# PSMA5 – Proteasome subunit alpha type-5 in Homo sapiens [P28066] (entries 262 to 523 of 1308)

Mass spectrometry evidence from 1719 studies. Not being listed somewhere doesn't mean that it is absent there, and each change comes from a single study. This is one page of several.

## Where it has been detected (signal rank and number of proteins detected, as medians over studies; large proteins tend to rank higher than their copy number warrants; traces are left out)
* U-87 MG cells — #430 of 5200 (4 studies, 360 to 440)
* HAP1 cells — #500 of 7000 (12 studies, middle half 350 to 750)
* semen — #210 of 1300 (2 studies, 83 to 340)
* luminal progenitor cells — #460 of 5800 (1 study)
* Kasumi-1 cells — #400 of 4500 (3 studies, 230 to 530)
* C1R cells — #280 of 2200 (1 study)
* Huh-7 Lunet cells — #310 of 2700 (1 study)
* A549 cells — #480 of 6200 (32 studies, middle half 410 to 730)
* H1299 cells — #520 of 7300 (3 studies, 460 to 570)
* AC16 cells — #490 of 6500 (2 studies, 470 to 510)
* KM12SM cells — #500 of 6700 (1 study)
* urinary bladder — #410 of 4600 (1 study)
* HepAD38 cells — #400 of 4400 (1 study)
* SK-N-BE(2) cells (Homo sapiens with Human alphaherpesvirus 3) — #460 of 5600 (1 study)
* QBI-293 cells — #510 of 7000 (1 study)
* iPSC-derived midbrain dopaminergic neurons — #510 of 6800 (2 studies, 390 to 620)
* HT-29 cells — #520 of 7100 (6 studies, 280 to 2500)
* BEAS-2B cells — #310 of 2500 (3 studies, 170 to 440)
* A2780 cells — #480 of 6100 (4 studies, 330 to 590)
* urothelial cells — #530 of 7500 (1 study)
* menstrual blood-derived mesenchymal stem cells — #220 of 1300 (1 study)
* HEL cells — #460 of 5500 (1 study)
* SUIT-2 cells — #300 of 2300 (2 studies, 280 to 310)
* gastric cancer cell lines — #540 of 7500 (1 study)
* T-REx-293 cells — #520 of 7100 (2 studies, 300 to 740)
* urothelial cells (Homo sapiens with BK polyomavirus) — #540 of 7500 (1 study)
* AsPC-1 cells — #390 of 4000 (3 studies, 360 to 600)
* renal proximal tubular epithelial cells — #540 of 7500 (1 study)
* HFF-1 cells (Homo sapiens with Human betaherpesvirus 5) — #440 of 5100 (1 study)
* MDA-MB-231 cells — #400 of 4100 (40 studies, middle half 290 to 830)
* imBMEP-A cells — #370 of 3500 (1 study)
* AML cells — #480 of 6000 (3 studies, 220 to 580)
* VCaP cells — #500 of 6300 (2 studies, 240 to 750)
* SW480 cells — #500 of 6500 (9 studies, middle half 420 to 660)
* brain endothelial cells — #580 of 8500 (1 study)
* THP-1 macrophages — #360 of 3200 (11 studies, middle half 280 to 490)
* HPAF-II cells — #390 of 3800 (2 studies, 280 to 490)
* triple-negative breast cancer cells — #300 of 2300 (1 study)
* SK-HEP-1 cells — #380 of 3600 (1 study)
* glioma stem cells — #530 of 7000 (3 studies, 180 to 710)
* Capan-2 cells — #310 of 2400 (3 studies, 290 to 530)
* infected red blood cells (Plasmodium falciparum with Homo sapiens) — #280 of 1900 (1 study)
* intervertebral disc (Homo sapiens with Mycobacterium tuberculosis) — #240 of 1400 (1 study)
* A549 cells (Homo sapiens with Severe acute respiratory syndrome coronavirus 2) — #410 of 4100 (4 studies, 310 to 680)
* H4 cells — #460 of 5100 (1 study)
* JeKo-1 cells — #480 of 5500 (1 study)
* NALM-6 cells — #580 of 8100 (1 study)
* HPNE cells — #450 of 4900 (1 study)
* OCI-AML3 cells — #420 of 4300 (3 studies, 250 to 460)
* kidney endothelial cells — #600 of 8500 (1 study)
* colorectal cancer organoids — #440 of 4600 (4 studies, 300 to 500)
* AC16 cells (Homo sapiens with Severe acute respiratory syndrome coronavirus 2) — #430 of 4400 (1 study)
* PL45 cells — #320 of 2500 (1 study)
* liver endothelial cells — #600 of 8400 (1 study)
* T cells — #400 of 3700 (7 studies, 84 to 1400)
* BE(2)-C cells — #480 of 5400 (2 studies, 400 to 560)
* HPDE cells — #330 of 2500 (1 study)
* NCI-H1650 cells — #380 of 3300 (1 study)
* ML-2 cells — #500 of 5800 (1 study)
* RPTEC/TERT1 cells — #380 of 3300 (2 studies, 300 to 450)
* RD cells — #580 of 7700 (2 studies, 300 to 850)
* CFPAC-1 cells — #310 of 2200 (2 studies, 300 to 320)
* trophoblast stem cells — #470 of 5200 (2 studies, 450 to 500)
* ovarian tumor — #560 of 7300 (3 studies, 480 to 930)
* BJ-5ta cells — #530 of 6400 (1 study)
* bone marrow reticulocytes — #280 of 1700 (1 study)
* NCI-H292 cells — #300 of 2000 (1 study)
* blood outgrowth endothelial cells — #600 of 8300 (1 study)
* OECM-1 cells — #540 of 6700 (1 study)
* skin epidermis — #100 of 240 (1 study)
* transplanted colon organoids — #460 of 4700 (1 study)
* brain organoids (Homo sapiens with Oropouche virus) — #480 of 5200 (1 study)
* 3D intestinal model — #220 of 1100 (1 study)
* H292 cells — #270 of 1700 (1 study)
* pericytes (Homo sapiens with Human immunodeficiency virus 1 with Severe acute respiratory syndrome coronavirus 2) — #540 of 6500 (1 study)
* teratoma — #390 of 3400 (1 study)
* T24 cells — #360 of 3000 (3 studies, 220 to 490)
* HaCaT cells — #320 of 2300 (10 studies, middle half 290 to 450)
* chronic lymphocytic leukemia cells — #410 of 3800 (3 studies, 260 to 480)
* synovial fibroblasts — #430 of 4100 (2 studies, 390 to 460)
* prostate cancer cells — #610 of 8400 (2 studies, 600 to 630)
* choroid plexus organoids — #530 of 6300 (1 study)
* pluripotent stem cells — #510 of 5600 (1 study)
* NT2-D1 cells — #470 of 4800 (1 study)
* A-498 cells — #490 of 5300 (2 studies, 300 to 690)
* HepG2 cells — #520 of 6000 (20 studies, middle half 370 to 780)
* mural thrombus — #280 of 1700 (1 study)
* NB1 cells — #620 of 8300 (2 studies, 360 to 880)
* A673 cells — #520 of 5900 (2 studies, 420 to 620)
* lung endothelial cells — #630 of 8500 (1 study)
* lung tumor — #470 of 4700 (5 studies, 430 to 710)
* circulating osteoprogenitor cells — #360 of 2900 (1 study)
* epidermal keratinocytes — #370 of 2900 (3 studies, 200 to 1100)
* SW1990 cells — #570 of 7000 (1 study)
* iPSC-derived podocytes — #400 of 3400 (1 study)
* 22Rv1 cells — #490 of 5100 (9 studies, middle half 460 to 660)
* VL-17A cells — #540 of 6100 (1 study)
* H9 embryonic stem cells — #460 of 4600 (1 study)
* EA.hy926 cells — #610 of 7900 (2 studies, 590 to 640)
* liver metastasis — #580 of 7000 (1 study)
* intestinal epithelial cell monolayers — #510 of 5500 (1 study)
* OE33 cells — #470 of 4600 (2 studies, 350 to 580)
* cardiac organoids — #500 of 5200 (2 studies, 330 to 670)
* KGN cells — #440 of 4100 (3 studies, 360 to 500)
* KM12C cells — #570 of 6800 (1 study)
* dermal lymphatic endothelial cells — #480 of 4600 (1 study)
* renal proximal tubular epithelial cells (Homo sapiens with BK polyomavirus) — #610 of 7500 (1 study)
* neural progenitor cells — #530 of 5700 (5 studies, 320 to 550)
* skeletal muscle organoids — #210 of 920 (1 study)
* hTERT RPE-1 cells — #590 of 7100 (3 studies, 400 to 620)
* MRC-5 cells — #420 of 3500 (3 studies, 330 to 450)
* T47D cells — #460 of 4300 (8 studies, middle half 360 to 670)
* naive pluripotent stem cells — #460 of 4300 (1 study)
* meningioma — #330 of 2100 (1 study)
* dermal fibroblasts — #520 of 5300 (10 studies, middle half 430 to 720)
* Caco-2 cells (Homo sapiens with Severe acute respiratory syndrome coronavirus 2) — #500 of 5100 (4 studies, 500 to 1100)
* peripheral blood leukocytes — #450 of 4100 (1 study)
* skin tumor — #420 of 3500 (2 studies, 340 to 500)
* intervertebral disc — #260 of 1400 (1 study)
* regulatory T cells — #400 of 3100 (1 study)
* MelJuSo cells — #510 of 5000 (2 studies, 360 to 650)
* GP2d cells — #560 of 6200 (1 study)
* iPSC-derived cardiomyocyte differentiation culture — #470 of 4400 (1 study)
* WaGa cells (Homo sapiens with Merkel cell polyomavirus) — #460 of 4200 (1 study)
* DU145 cells — #560 of 6200 (2 studies, 520 to 600)
* MM.1S cells — #540 of 5600 (8 studies, middle half 310 to 740)
* SK-MEL-28 cells — #600 of 7000 (2 studies, 390 to 810)
* macrophages — #430 of 3600 (2 studies, 290 to 570)
* TT cells — #650 of 8100 (1 study)
* liver sinusoidal endothelial cells — #600 of 6800 (1 study)
* pericytes (Homo sapiens with Severe acute respiratory syndrome coronavirus 2) — #580 of 6500 (1 study)
* prostate tumor xenograft — #280 of 1500 (1 study)
* hCMEC/D3 cells — #530 of 5500 (2 studies, 330 to 740)
* SGBS preadipocytes — #370 of 2600 (1 study)
* NCH82 cells — #370 of 2600 (1 study)
* MKL-1 cells (Homo sapiens with Merkel cell polyomavirus) — #450 of 3900 (1 study)
* HK-2 cells (Homo sapiens with Severe acute respiratory syndrome coronavirus 2) — #480 of 4300 (1 study)
* SH-SY5Y cells — #610 of 7100 (16 studies, middle half 420 to 940)
* ACH-3P cells — #370 of 2600 (1 study)
* conventional CD4+ T cells — #400 of 3000 (1 study)
* RPE1 cells — #400 of 3000 (5 studies, 330 to 480)
* hepatocyte spheroids — #410 of 3200 (3 studies, 270 to 900)
* naive B cells — #420 of 3300 (2 studies, 410 to 430)
* HFFF2 cells — #600 of 6700 (1 study)
* A375R cells — #550 of 5600 (1 study)
* tear fluid and conjunctival cells — #240 of 1100 (1 study)
* NCI-H23 cells — #540 of 5400 (2 studies, 260 to 820)
* Huh7 cells (Homo sapiens with SARS coronavirus) — #590 of 6500 (1 study)
* WM239A cells — #620 of 7200 (1 study)
* SW620 cells — #520 of 5000 (6 studies, 310 to 720)
* AML blasts — #560 of 5800 (2 studies, 540 to 580)
* HFFF2 cells (Homo sapiens with Human betaherpesvirus 5) — #610 of 6800 (1 study)
* oral squamous cell carcinoma tissue — #300 of 1700 (1 study)
* SK-N-SH cells (Homo sapiens with Severe acute respiratory syndrome coronavirus 2) — #500 of 4600 (1 study)
* low-grade serous ovarian cancer cells — #430 of 3400 (1 study)
* bone marrow plasma cells — #520 of 4900 (2 studies, 370 to 670)
* HFFF-TERT fibroblasts — #620 of 6900 (2 studies, 590 to 640)
* CD8+ T cells — #360 of 2400 (4 studies, 330 to 380)
* skull — #480 of 4200 (2 studies, 410 to 560)
* iPSC-derived cardiomyocytes — #510 of 4600 (8 studies, middle half 380 to 620)
* neutrophils — #410 of 3100 (4 studies, 200 to 500)
* neural stem cells — #680 of 8400 (2 studies, 640 to 730)
* 2102Ep cells — #420 of 3200 (1 study)
* keratinocytes — #480 of 4100 (6 studies, 160 to 720)
* upper respiratory tract swabs (Homo sapiens with Severe acute respiratory syndrome coronavirus 2) — #260 of 1200 (1 study)
* monocytes — #410 of 2900 (4 studies, 280 to 570)
* monocyte-derived macrophages — #470 of 3900 (10 studies, middle half 340 to 690)
* skin fibroblasts — #480 of 4100 (9 studies, middle half 380 to 580)
* aortic endothelial cells — #590 of 6100 (2 studies, 560 to 620)
* bone marrow mesenchymal progenitor cells — #450 of 3500 (1 study)
* 786-O cells — #310 of 1600 (3 studies, 280 to 380)
* OPM-2 cells — #680 of 8100 (1 study)
* fibroblasts (Homo sapiens with Murine respirovirus) — #650 of 7300 (1 study)
* intracranial artery — #160 of 420 (1 study)
* SK-MEL-239 cells — #530 of 4700 (1 study)
* liver — #520 of 4700 (21 studies, middle half 470 to 750)
* iPSC-derived neurons — #630 of 6800 (6 studies, 300 to 1900)
* colorectal adenoma — #560 of 5200 (2 studies, 440 to 680)
* germinal vesicle oocytes — #600 of 6000 (1 study)
* limbal epithelial stem cells — #500 of 4100 (1 study)
* iPSC-derived cardiac cells — #640 of 6800 (1 study)
* H1792 cells — #420 of 2900 (1 study)
* HCC827 cells — #520 of 4500 (2 studies, 460 to 580)
* tonsil — #460 of 3600 (2 studies, 400 to 530)
* C3A cells — #460 of 3400 (1 study)
* QH cells — #460 of 3500 (1 study)
* placenta — #310 of 1600 (3 studies, 280 to 600)
* mesenchymal stem cells — #540 of 4800 (4 studies, 350 to 940)
* HaCaT cells (Homo sapiens with Human alphaherpesvirus 1) — #590 of 5800 (1 study)
* breast cell lines — #380 of 2300 (1 study)
* DKFZ-BT40 cells — #590 of 5600 (1 study)
* exocrine pancreas — #600 of 5800 (2 studies, 550 to 650)
* AGS cells — #570 of 5300 (3 studies, 450 to 630)
* HPAC cells — #380 of 2400 (3 studies, 300 to 530)
* bone marrow leukemic blasts — #370 of 2200 (1 study)
* subcutaneous adipose tissue — #440 of 3100 (4 studies, 320 to 730)
* colon organoids — #460 of 3300 (3 studies, 200 to 530)
* HFFF-TERT fibroblasts (Homo sapiens with Vaccinia virus) — #660 of 6900 (2 studies, 640 to 680)
* peripheral blood leukemia cells — #600 of 5600 (3 studies, 540 to 700)
* dental pulp stem cells — #530 of 4400 (1 study)
* bronchial epithelial cells — #490 of 3700 (3 studies, 360 to 620)
* UMRC-2 cells — #400 of 2400 (1 study)
* neural stem cell spheroids — #420 of 2600 (1 study)
* induced neurons — #620 of 5900 (5 studies, 320 to 840)
* MCF10A cells — #470 of 3400 (11 studies, middle half 350 to 600)
* hematopoietic stem cells — #480 of 3500 (1 study)
* ocular surface — #320 of 1600 (1 study)
* astrocytes — #510 of 4000 (3 studies, 490 to 1200)
* SCC-25 cells — #460 of 3300 (1 study)
* ES-2 cells — #560 of 4800 (1 study)
* organotypic epidermis — #660 of 6700 (1 study)
* pancreatic duct-like organoids — #580 of 5200 (2 studies, 510 to 660)
* acute myeloid leukemia cells — #530 of 4300 (1 study)
* testicular peritubular cells — #410 of 2600 (2 studies, 310 to 510)
* Calu-3 cells (Homo sapiens with Severe acute respiratory syndrome coronavirus 2) — #700 of 7400 (4 studies, 380 to 980)
* RERF-LC-KJ cells — #460 of 3300 (1 study)
* myocardium — #430 of 2800 (1 study)
* pancreatic tumor — #580 of 5100 (4 studies, 400 to 740)
* bile — #370 of 2000 (2 studies, 280 to 460)
* platelets — #460 of 3100 (7 studies, 230 to 1300)
* meibomian gland carcinoma cells — #510 of 3800 (1 study)
* ARPE-19 cells — #670 of 6600 (2 studies, 630 to 710)
* bone marrow mesenchymal stem cells — #520 of 4000 (3 studies, 260 to 2200)
* enteroids — #660 of 6300 (1 study)
* MOLT-4 cells — #620 of 5600 (2 studies, 490 to 750)
* endometrium — #520 of 4000 (1 study)
* Ewing sarcoma xenograft tumors (Homo sapiens with Mus musculus) — #620 of 5600 (1 study)
* bone marrow mesenchymal stromal cells — #590 of 4800 (2 studies, 530 to 640)
* monocyte-derived dendritic cells — #390 of 2100 (1 study)
* CD4+ CAR-T cells — #600 of 5100 (1 study)
* UM-UC-3 cells — #550 of 4100 (2 studies, 380 to 710)
* Huh1 cells — #650 of 5900 (2 studies, 320 to 980)
* H441 cells — #740 of 7600 (3 studies, 630 to 840)
* SK-N-SH cells (Homo sapiens with Japanese encephalitis virus) — #480 of 3200 (1 study)
* mature scar — #320 of 1400 (1 study)
* PC-3 and PC-3M cells — #440 of 2600 (1 study)
* THP-1 macrophages (Homo sapiens with Vaccinia virus) — #730 of 7200 (1 study)
* OVSAHO cells — #600 of 5000 (1 study)
* retina — #550 of 4100 (2 studies, 540 to 550)
* granulosa cells — #540 of 4000 (4 studies, 420 to 1200)
* colon — #560 of 4300 (9 studies, middle half 540 to 650)
* BT12 cells — #420 of 2400 (1 study)
* gingival epithelial cells — #290 of 1100 (1 study)
* OMM2.3 cells — #500 of 3300 (1 study)
* endometrial stromal cells — #310 of 1300 (1 study)
* PeTa cells — #520 of 3700 (1 study)
* Caki-1 cells — #410 of 2200 (3 studies, 240 to 420)
* small airway — #440 of 2600 (1 study)
* IGROV1 cells — #620 of 5200 (1 study)
* CD34+ bone marrow cells — #560 of 4100 (1 study)
* lung alveoli — #360 of 1700 (1 study)
* myoblasts (Homo sapiens with Zika virus) — #500 of 3300 (1 study)
* HepaRG cells — #410 of 2200 (3 studies, 400 to 480)
* Patu-T cells — #460 of 2800 (1 study)
* alveoli — #330 of 1400 (1 study)
* epidermis of skin equivalent — #530 of 3700 (1 study)
* inner limiting membrane — #230 of 670 (1 study)
* left atrium — #640 of 5300 (1 study)
* articular cartilage — #550 of 3800 (2 studies, 390 to 700)
* honeycomb cyst airway — #520 of 3500 (1 study)
* glioblastoma tumor — #500 of 3100 (1 study)
* carotid artery — #410 of 2200 (1 study)